Nitrogen starvation versus nitrogen-sufficient growth in whole wild-type Arabidopsis thaliana Col-0 plants [1-228 of 2745]

Whole wild-type Arabidopsis thaliana Col-0 plants were deprived of nitrogen and compared with plants grown with adequate nitrogen. During nitrogen limitation, plants remobilise nitrogen from existing proteins, especially chloroplast proteins, and autophagy is one of the main routes for this.

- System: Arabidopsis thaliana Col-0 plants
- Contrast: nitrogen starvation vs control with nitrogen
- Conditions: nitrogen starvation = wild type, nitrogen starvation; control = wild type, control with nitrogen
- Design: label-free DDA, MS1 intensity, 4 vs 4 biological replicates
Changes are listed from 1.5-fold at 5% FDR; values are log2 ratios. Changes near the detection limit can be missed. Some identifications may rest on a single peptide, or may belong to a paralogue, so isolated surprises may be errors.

Of 6458 proteins compared, 1237 were higher and 1508 lower in “nitrogen starvation” than in “control”.

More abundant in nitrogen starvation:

| Gene | Accession | Protein name | Log2 fold change | Same direction in |
| --- | --- | --- | --- | --- |
| GLN1-4 | Q9FMD9 | Glutamine synthetase cytosolic isozyme 1-4 | +8.3 | 4/4 |
| F6'H1 | Q9LHN8 | Feruloyl CoA ortho-hydroxylase 1 | +6.8 | 4/4 |
| AMT1-1 | P54144 | Ammonium transporter 1 member 1 | +6.3 | 4/4 |
| AT4G12290.1 | AT4G12290.1 | Copper Amine Oxidase | +5.8 | 4/4 |
| GSH3 | Q9S7A0 | Probable glutamate dehydrogenase 3 | +5.7 | 4/4 |
| TADA | Q9S7I0 | tRNA(adenine(34)) deaminase, chloroplastic | +5.6 | 4/4 |
| UGT72E2 | Q9LVR1 | UDP-glycosyltransferase 72E2 | +5.5 | 4/4 |
| At5g52882 | AT5G52882 | AT5G52882 protein | +5.3 | 4/4 |
| BAT1 | Q9SZ58 | Brassinosteroid-related acyltransferase 1 | +5.1 | 4/4 |
| At1g08125 | AT1G08125 | S-adenosyl-L-methionine-dependent methyltransferases superfamily protein | +5.1 | 4/4 |
| PXG3 | O22788 | Probable peroxygenase 3 | +5.1 | 4/4 |
| At1g77530 | AT1G77530 | O-methyltransferase family protein | +5.0 | 4/4 |
| NIT2 | P32962 | Nitrilase 2 | +4.9 | 4/4 |
| APX6 | Q8GY91 | Putative L-ascorbate peroxidase 6 | +4.8 | 4/4 |
| At1g77520 | AT1G77520 | At1g77520 | +4.7 | 4/4 |
| At5g38020 | AT5G38020 | At5g38020 | +4.7 | 4/4 |
| NUP50B | Q9LW88 | Nuclear pore complex protein NUP50B | +4.5 | 4/4 |
| AKR4C9 | Q0PGJ6 | NADPH-dependent aldo-keto reductase, chloroplastic | +4.2 | 4/4 |
| UGT84A4 | O23402 | UDP-glycosyltransferase 84A4 | +4.2 | 4/4 |
| 2A6 | Q43383 | 1-aminocyclopropane-1-carboxylate oxidase homolog 5 | +4.1 | 4/4 |
| PER53 | Q42578 | Peroxidase 53 | +4.0 | 4/4 |
| At2g43465 | AT2G43465 | RNA-binding ASCH domain protein | +4.0 | 4/4 |
| At1g12160 | Q9FWW6 | Flavin-containing monooxygenase FMO GS-OX-like 1 | +4.0 | 4/4 |
| At4g33720 | AT4G33720 | Pathogenesis-related protein 1 | +4.0 | 4/4 |
| THAS1 | Q9FI37 | Thalianol synthase 1 | +4.0 | 4/4 |
| KIN13A | Q940B8 | Kinesin-like protein KIN-13A | +4.0 | 4/4 |
| HHT1 | Q94CD1 | Omega-hydroxypalmitate O-feruloyl transferase | +3.9 | 4/4 |
| FLA15 | Q9FT45 | Fasciclin-like arabinogalactan protein 15 | +3.9 | 4/4 |
| UGT89A2 | Q9LZD8 | UDP-glycosyltransferase 89A2 | +3.9 | 4/4 |
| PER15 | Q9SI16 | Peroxidase 15 | +3.8 | 4/4 |
| PAL1 | P35510 | Phenylalanine ammonia-lyase 1 | +3.8 | 4/4 |
| TPS30 | Q9LH31 | Terpenoid synthase 30 | +3.8 | 4/4 |
| PPA5 | O82597 | Soluble inorganic pyrophosphatase 5 | +3.8 | 4/4 |
| SRG1 | Q39224 | Protein SRG1 | +3.7 | 4/4 |
| UGT71C1 | O82381 | Flavonol 3-O-glucosyltransferase UGT71C1 | +3.7 | 4/4 |
| 4CL4 | Q9LU36 | 4-coumarate--CoA ligase 4 | +3.6 | 4/4 |
| IPS1 | P42801 | Inositol-3-phosphate synthase isozyme 1 | +3.6 | 4/4 |
| SYP43 | Q9SUJ1 | Syntaxin-43 | +3.6 | 4/4 |
| PGDH2 | O04130 | D-3-phosphoglycerate dehydrogenase 2, chloroplastic | +3.6 | 4/4 |
| CEP3 | Q9STL5 | KDEL-tailed cysteine endopeptidase CEP3 | +3.6 | 4/4 |
| PP2A8 | Q9FHE9 | Protein PHLOEM PROTEIN 2-LIKE A8 | +3.5 | 4/4 |
| At5g44550 | Q9FI10 | CASP-like protein 1B1 | +3.4 | 4/4 |
| FTSH10 | Q8VZI8 | ATP-dependent zinc metalloprotease FTSH 10, mitochondrial | +3.4 | 4/4 |
| MES15 | F4I0K9 | Putative methylesterase 15, chloroplastic | +3.4 | 4/4 |
| BEL1 | Q38897 | Homeobox protein BEL1 homolog | +3.3 | 4/4 |
| ASMT | Q9T003 | Acetylserotonin O-methyltransferase | +3.3 | 4/4 |
| At5g39120 | Q9FIC9 | Germin-like protein subfamily 1 member 15 | +3.3 | 4/4 |
| GLN1-1 | Q56WN1 | Glutamine synthetase cytosolic isozyme 1-1 | +3.3 | 4/4 |
| CCaP3 | Q9LX34 | Cytosolic calcium-binding protein 3 | +3.3 | 4/4 |
| At3g26460 | AT3G26460 | Major latex protein-like | +3.3 | 4/4 |
| PXMT1 | Q9C9M3 | Paraxanthine methyltransferase 1 | +3.3 | 4/4 |
| At5g61450 | AT5G61450 | P-loop containing nucleoside triphosphate hydrolases superfamily protein | +3.3 | 4/4 |
| At4g32940 | Q39119 | Vacuolar-processing enzyme gamma-isozyme | +3.2 | 4/4 |
| FACT | Q9FFQ7 | Fatty alcohol:caffeoyl-CoA acyltransferase | +3.2 | 4/4 |
| CRK10 | Q8GYA4 | Cysteine-rich receptor-like protein kinase 10 | +3.2 | 4/4 |
| ABCG34 | Q7PC87 | ABC transporter G family member 34 | +3.2 | 4/4 |
| GOS12 | O22151 | Golgi SNAP receptor complex member 1-2 | +3.1 | 4/4 |

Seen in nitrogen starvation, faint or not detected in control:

| Gene | Accession | Protein name | Replicates detected |
| --- | --- | --- | --- |
| SCPL7 | Q9SQX6 | Serine carboxypeptidase-like 7 | 4/4 |
| IPSP | F4KI56 | Metal-independent phosphoserine phosphatase | 4/4 |
| NIT4 | P46011 | Bifunctional nitrilase/nitrile hydratase NIT4 | 4/4 |
| PELPK1 | Q9LXB8 | Protein PELPK1 | 4/4 |
| GGB | O80642 | Geranylgeranyl transferase type-1 subunit beta | 4/4 |
| FLA12 | Q8LEE9 | Fasciclin-like arabinogalactan protein 12 | 4/4 |
| LHT1 | Q9FKS8 | Lysine histidine transporter 1 | 4/4 |
| At4g20390 | Q9SUP0 | CASP-like protein 1B2 | 4/4 |
| XTH9 | Q8LDW9 | Xyloglucan endotransglucosylase/hydrolase protein 9 | 4/4 |
| At4g09750 | AT4G09750 | NAD(P)-binding Rossmann-fold superfamily protein | 4/4 |
| UGT86A1 | Q9SJL0 | UDP-glycosyltransferase 86A1 | 4/4 |
| TTM1 | Q9C9B9 | Inorganic pyrophosphatase TTM1 | 4/4 |
| PEPR1 | Q9SSL9 | Leucine-rich repeat receptor-like protein kinase PEPR1 | 4/4 |
| AMT1-3 | Q9SQH9 | Ammonium transporter 1 member 3 | 4/4 |
| At4g22110 | Q0V7W6 | Alcohol dehydrogenase-like 5 | 4/4 |
| At1g29025 | AT1G29025 | Calcium-binding EF-hand family protein | 4/4 |
| ARL8A | Q8VY57 | ADP-ribosylation factor-like protein 8a | 4/4 |
| B''DELTA | Q9SLI8 | Probable serine/threonine protein phosphatase 2A regulatory subunit B''delta | 4/4 |
| PCMP-H27 | O49619 | Pentatricopeptide repeat-containing protein At4g35130, chloroplastic | 4/4 |
| GSTU28 | Q9C8M3 | Glutathione S-transferase U28 | 4/4 |
| AT4G37370.1 | AT4G37370.1 | cytochrome P450, family 81, subfamily D, polypeptide 8 | 4/4 |
| RGTB2 | Q9LHL5 | Geranylgeranyl transferase type-2 subunit beta 2 | 4/4 |
| LRR1 | Q9FPJ5 | Leucine-rich repeat protein 1 | 4/4 |
| At5g37990 | Q9FKC8 | Probable S-adenosylmethionine-dependent methyltransferase At5g37990 | 4/4 |
| ALA11 | Q9SAF5 | Probable phospholipid-transporting ATPase 11 | 4/4 |
| GSTF11 | Q96324 | Glutathione S-transferase F11 | 4/4 |
| At3g62290 | AT3G62290 | ADP-ribosylation factor A1E | 4/4 |
| At3g50400 | Q9M2R9 | GDSL esterase/lipase At3g50400 | 4/4 |
| UGT73B4 | Q7Y232 | UDP-glycosyltransferase 73B4 | 4/4 |
| NPF6.3 | Q05085 | Protein NRT1/ PTR FAMILY 6.3 | 4/4 |
| CRK3 | Q9CAL2 | Cysteine-rich receptor-like protein kinase 3 | 4/4 |
| LTPG22 | Q9M2G1 | Non-specific lipid transfer protein GPI-anchored 22 | 4/4 |
| AT2G39210.1 | AT2G39210.1 | PICLORAM RESISTANT30 | 4/4 |
| At4g03480 | AT4G03480 | Ankyrin repeat family protein | 4/4 |
| At4g15393 | AT4G15393 | cytochrome P450, family 702, subfamily A, polypeptide 5 | 4/4 |
| AT2G25160.1 | AT2G25160.1 | cytochrome P450, family 82, subfamily F, polypeptide 1 | 4/4 |
| RDR5 | O82188 | Probable RNA-dependent RNA polymerase 5 | 4/4 |
| FUT4 | Q9SJP2 | Probable fucosyltransferase 4 | 4/4 |
| PLT5 | Q8VZ80 | Polyol transporter 5 | 4/4 |
| At5g48380 | Q9ASS4 | Probably inactive leucine-rich repeat receptor-like protein kinase At5g48380 | 4/4 |
| CYP86A1 | P48422 | Cytochrome P450 86A1 | 4/4 |
| PLDALPHA2 | Q9SSQ9 | Phospholipase D alpha 2 | 4/4 |
| SBT3.3 | Q9MAP5 | Subtilisin-like protease SBT3.3 | 4/4 |
| CXE18 | Q9LT10 | Probable carboxylesterase 18 | 4/4 |
| Y3IP1 | Q9LU01 | Ycf3-interacting protein 1, chloroplastic | 4/4 |
| CPK8 | Q42438 | Calcium-dependent protein kinase 8 | 4/4 |
| SLAH3 | Q9FLV9 | S-type anion channel SLAH3 | 4/4 |
| NIP1-1 | Q8VZW1 | Aquaporin NIP1-1 | 4/4 |
| CYP72A15 | Q9LUC5 | Cytochrome P450 72A15 | 4/4 |
| At5g37980 | AT5G37980 | Enoyl reductase (ER) domain-containing protein | 4/4 |
| SOBIR1 | Q9SKB2 | Leucine-rich repeat receptor-like serine/threonine/tyrosine-protein kinase SOBIR1 | 4/4 |
| SPY | Q96301 | Probable UDP-N-acetylglucosamine--peptide N-acetylglucosaminyltransferase SPINDLY | 4/4 |
| At4g24100 | AT4G24100 | Protein kinase domain-containing protein | 4/4 |
| MEBL | Q8LPT3 | Membrane protein of ER body-like protein | 4/4 |
| At5g40670 | P57758 | Cystinosin homolog | 4/4 |
| UPL4 | Q9LYZ7 | E3 ubiquitin-protein ligase UPL4 | 4/4 |
| At5g56590 | Q9FJU9 | Glucan endo-1,3-beta-glucosidase 13 | 4/4 |

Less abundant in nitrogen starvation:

| Gene | Accession | Protein name | Log2 fold change | Same direction in |
| --- | --- | --- | --- | --- |
| At3g15450 | AT3G15450 | Aluminum induced protein with YGL and LRDR motifs | -8.5 | 4/4 |
| MRS2-11 | Q058N4 | Magnesium transporter MRS2-11, chloroplastic | -6.9 | 4/4 |
| At2g45180 | AT2G45180 | At2g45180 | -5.9 | 4/4 |
| AT4G39040.1 | AT4G39040.1 | CRM family member subfamily 4 | -5.3 | 4/4 |
| EMB2761 | F4IFC5 | Threonine--tRNA ligase, chloroplastic/mitochondrial 2 | -5.3 | 4/4 |
| PER44 | Q93V93 | Peroxidase 44 | -5.2 | 4/4 |
| At3g15680 | AT3G15680 | At3g15680 | -5.1 | 3/3 |
| At1g66520 | AT1G66520 | pigment defective 194 | -5.0 | 4/4 |
| SBT1.2 | O64495 | Subtilisin-like protease SBT1.2 | -4.6 | 4/4 |
| SCPL34 | Q0WPR4 | Serine carboxypeptidase-like 34 | -4.6 | 4/4 |
| CHLH | Q9FNB0 | Magnesium-chelatase subunit ChlH, chloroplastic | -4.5 | 4/4 |
| At1g30240 | AT1G30240 | Uncharacterized protein At1g30240 | -4.4 | 2/2 |
| SSL9 | Q9M1J6 | Protein STRICTOSIDINE SYNTHASE-LIKE 9 | -4.4 | 4/4 |
| AT1G55140.1 | AT1G55140.1 |  | -4.4 | 2/2 |
| AT3G13740.3 | AT3G13740.3 |  | -4.3 | 4/4 |
| At4g26870 | Q8H104 | Aspartate--tRNA ligase 1, cytoplasmic | -4.3 | 4/4 |
| RFS6 | Q8RX87 | Probable galactinol--sucrose galactosyltransferase 6 | -4.1 | 4/4 |
| CP29A | Q43349 | 29 kDa ribonucleoprotein, chloroplastic | -4.1 | 4/4 |
| PSAK | Q9SUI5 | Photosystem I reaction center subunit psaK, chloroplastic | -4.1 | 4/4 |
| TOC33 | O23680 | Translocase of chloroplast 33, chloroplastic | -4.1 | 4/4 |
| At3g59780 | AT3G59780 | Rhodanese/Cell cycle control phosphatase superfamily protein | -4.1 | 3/3 |
| At3g59040 | Q9LYT2 | Pentatricopeptide repeat-containing protein At3g59040 | -4.1 | 4/4 |
| At1g78820 | Q9ZVA1 | EP1-like glycoprotein 1 | -4.1 | 4/4 |
| At3g22120 | AT3G22120 | cell wall-plasma membrane linker protein | -4.1 | 4/4 |
| At3g20230 | AT3G20230 | Ribosomal L18p/L5e family protein | -4.0 | 3/3 |
| AGP31 | Q9FZA2 | Non-classical arabinogalactan protein 31 | -4.0 | 4/4 |
| At1g48110 | AT1G48110 | evolutionarily conserved C-terminal region 7 | -4.0 | 4/4 |
| NHX2 | Q56XP4 | Sodium/hydrogen exchanger 2 | -3.9 | 3/3 |
| At2g39670 | AT2G39670 | Radical SAM superfamily protein | -3.9 | 4/4 |
| At1g60000 | AT1G60000 | AT1G60000 protein | -3.9 | 4/4 |
| YLMG1-1 | Q9SRS3 | YlmG homolog protein 1-1, chloroplastic | -3.9 | 4/4 |
| SAMC1 | Q94AG6 | S-adenosylmethionine carrier 1, chloroplastic/mitochondrial | -3.8 | 4/4 |
| FAD7 | P46310 | sn-2 acyl-lipid omega-3 desaturase (ferredoxin), chloroplastic | -3.8 | 4/4 |
| PUMPKIN | Q9LSA9 | Uridylate kinase PUMPKIN, chloroplastic | -3.8 | 4/4 |
| At4g38225 | AT4G38225 | Glycerol kinase | -3.8 | 4/4 |
| CRD1 | Q9M591 | Magnesium-protoporphyrin IX monomethyl ester [oxidative] cyclase, chloroplastic | -3.8 | 4/4 |
| CHLI2 | Q5XF33 | Magnesium-chelatase subunit ChlI-2, chloroplastic | -3.8 | 4/4 |
| RH3 | Q8L7S8 | DEAD-box ATP-dependent RNA helicase 3, chloroplastic | -3.8 | 4/4 |
| At5g46420 | AT5G46420 | Uncharacterized protein At5g46420 | -3.8 | 4/4 |
| At1g29320 | AT1G29320 | At1g29320 | -3.8 | 3/3 |
| AT5G11480.1 | AT5G11480.1 |  | -3.8 | 2/2 |
| BXL1 | Q9FGY1 | Beta-D-xylosidase 1 | -3.7 | 4/4 |
| At2g13440 | AT2G13440 | Glucose-inhibited division family A protein | -3.7 | 4/4 |
| IPT9 | Q9C5J6 | tRNA dimethylallyltransferase 9 | -3.7 | 4/4 |
| XTH4 | Q39099 | Xyloglucan endotransglucosylase/hydrolase protein 4 | -3.7 | 4/4 |
| At5g46580 | Q9LS25 | Pentatricopeptide repeat-containing protein At5g46580, chloroplastic | -3.7 | 4/4 |
| MRL7L | Q9SKB6 | Thioredoxin-like fold domain-containing protein MRL7L, chloroplastic | -3.7 | 3/3 |
| RH18 | Q9FLB0 | DEAD-box ATP-dependent RNA helicase 18 | -3.6 | 2/2 |
| PRIN2 | Q9XIK0 | Protein PLASTID REDOX INSENSITIVE 2, chloroplastic | -3.6 | 4/4 |
| IJ | Q9LDY9 | Protein Iojap, chloroplastic | -3.6 | 4/4 |
| At4g15770 | AT4G15770 | At4g15770 | -3.6 | 4/4 |
| At5g14460 | AT5G14460 | tRNA pseudouridine(55) synthase | -3.6 | 4/4 |
| AT5G62720.1 | AT5G62720.1 |  | -3.6 | 4/4 |
| At5g49930 | AT5G49930 | embryo defective 1441 | -3.5 | 4/4 |
| ISE2 | B9DFG3 | DExH-box ATP-dependent RNA helicase DExH15 chloroplastic | -3.5 | 4/4 |
| RH26 | Q9FNM7 | DEAD-box ATP-dependent RNA helicase 26 | -3.5 | 4/4 |
| MRL1 | Q0WLC6 | Pentatricopeptide repeat-containing protein MRL1, chloroplastic | -3.5 | 4/4 |

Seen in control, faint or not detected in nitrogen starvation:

| Gene | Accession | Description | Replicates detected |
| --- | --- | --- | --- |
| ORRM6 | Q9FX45 | Organelle RRM domain-containing protein 6, chloroplastic | 4/4 |
| At1g33811 | Q8L5Z1 | GDSL esterase/lipase At1g33811 | 4/4 |
| At5g33406 | AT5G33406 | HAT dimerization domain-containing protein / transposase-like protein | 4/4 |
| NFD2 | Q9FYL8 | Protein NUCLEAR FUSION DEFECTIVE 2 | 4/4 |
| AT2G29540.3 | AT2G29540.3 | RNApolymerase 14 kDa subunit | 4/4 |
| PTAC7 | Q8VZV9 | Protein PLASTID TRANSCRIPTIONALLY ACTIVE 7 | 4/4 |
| AT3G57000.1 | AT3G57000.1 |  | 4/4 |
| At3g52610 | AT3G52610 | GATA zinc finger protein | 4/4 |
| SWAP1 | O49570 | SUPPRESSOR-OF-WHITE-APRICOT/SURP RNA-binding domain containing protein 1 | 4/4 |
| AAO | Q8LPL3 | L-ascorbate oxidase | 4/4 |
| FTSHI4 | F4KF14 | Probable inactive ATP-dependent zinc metalloprotease FTSHI 4, chloroplastic | 4/4 |
| At3g19810 | Q9LT27 | Large ribosomal RNA subunit accumulation protein YCED homolog 1, chloroplastic | 4/4 |
| At5g22320 | AT5G22320 | Leucine-rich repeat (LRR) family protein | 4/4 |
| ASN1 | P49078 | Asparagine synthetase [glutamine-hydrolyzing] 1 | 4/4 |
| At1g19530 | AT1G19530 | RGA Target 1 | 4/4 |
| RH5 | Q9C551 | DEAD-box ATP-dependent RNA helicase 5 | 4/4 |
| At2g03980 | Q9SIF5 | GDSL esterase/lipase At2g03980 | 4/4 |
| EMB1417 | Q8LG95 | Pentatricopeptide repeat-containing protein At4g21190 | 4/4 |
| At1g78860 | Q9ZVA5 | EP1-like glycoprotein 4 | 4/4 |
| At5g65350 | Q9FKQ3 | Histone H3-like 5 | 4/4 |
| AT4G15960.1 | AT4G15960.1 |  | 4/4 |
| At1g66180 | AT1G66180 | Peptidase A1 domain-containing protein | 4/4 |
| At4g00780 | AT4G00780 | MATH domain-containing protein | 4/4 |
| At4g29400 | AT4G29400 | Oxidoreductase/transition metal ion-binding protein (DUF3531) | 4/4 |
| At5g16010 | AT5G16010 | 3-oxo-5-alpha-steroid 4-dehydrogenase family protein | 4/4 |
| RH46 | Q9LYJ9 | DEAD-box ATP-dependent RNA helicase 46 | 4/4 |
| At1g18440 | Q8GW64 | Peptidyl-tRNA hydrolase, chloroplastic | 4/4 |
| At1g80180 | Q9SSC1 | MAPK kinase substrate protein At1g80180 | 4/4 |
| PIF1 | Q8GZM7 | Transcription factor PIF1 | 4/4 |
| RH21 | P93008 | DEAD-box ATP-dependent RNA helicase 21 | 4/4 |
| CHLG | Q38833 | Chlorophyll synthase, chloroplastic | 4/4 |
| At4g01560 | AT4G01560 | maternal effect embryo arrest 49 | 4/4 |
| GLCAT14A | Q9FLD7 | Beta-glucuronosyltransferase GlcAT14A | 4/4 |
| GNAT7 | Q94AC8 | GCN5-related N-acetyltransferase 7, chloroplastic | 4/4 |
| At3g47910 | AT3G47910 | USP domain-containing protein | 4/4 |
| STR4A | Q56XR7 | Rhodanese-like domain-containing protein 4A, chloroplastic | 4/4 |
| BGAL10 | Q9FN08 | Beta-galactosidase 10 | 4/4 |
| DYW7 | Q9FXH1 | Pentatricopeptide repeat-containing protein At1g19720 | 4/4 |
| PUR3 | P52422 | Phosphoribosylglycinamide formyltransferase, chloroplastic | 4/4 |
| LPAT1 | Q8GXU8 | 1-acyl-sn-glycerol-3-phosphate acyltransferase LPAT1, chloroplastic | 4/4 |
| At5g35970 | AT5G35970 | AT5G35970 protein | 4/4 |
| AT3G56630.1 | AT3G56630.1 | cytochrome P450, family 94, subfamily D, polypeptide 2 | 4/4 |
| Z-ISO | Q9SAC0 | 15-cis-zeta-carotene isomerase, chloroplastic | 4/4 |
| SSRP1 | Q05153 | FACT complex subunit SSRP1 | 4/4 |
| GPAT8 | Q5XF03 | Probable glycerol-3-phosphate acyltransferase 8 | 4/4 |
| At5g15780 | AT5G15780 | Proline-rich protein | 4/4 |
| At5g63180 | Q93Z25 | Probable pectate lyase 22 | 4/4 |
| PME41 | Q8RXK7 | Probable pectinesterase/pectinesterase inhibitor 41 | 4/4 |
| OHP1 | O81208 | Light-harvesting complex-like protein OHP1, chloroplastic | 4/4 |
| At5g44450 | Q5PP70 | Alpha N-terminal protein methyltransferase 1 | 4/4 |
| At1g06720 | AT1G06720 | P-loop containing nucleoside triphosphate hydrolases superfamily protein | 4/4 |
| At1g35340 | AT1G35340 | ATP-dependent protease La (LON) domain protein | 4/4 |
| At4g24780 | Q9C5M8 | Probable pectate lyase 18 | 4/4 |
| RH17 | Q7XJN0 | DEAD-box ATP-dependent RNA helicase 17 | 4/4 |
| At2g25605 | AT2G25605 | Uncharacterized protein | 4/4 |
| EMB1270 | Q5G1S8 | Pentatricopeptide repeat-containing protein At3g18110, chloroplastic | 4/4 |
| At3g02060 | F4JFJ3 | ATP-dependent DNA helicase At3g02060, chloroplastic | 4/4 |

The strongest rise is in cytosolic glutamine synthetase GLN1-4 (over 300-fold), alongside the high-affinity ammonium transporter AMT1-1, glutamate dehydrogenase GSH3, and the amino acid transporter LHT1, which was detected only under starvation. Together these point to ammonium scavenging and amino acid remobilisation. Several chloroplast proteins fall, including magnesium-chelatase subunit CHLH and photosystem I subunit PsaK.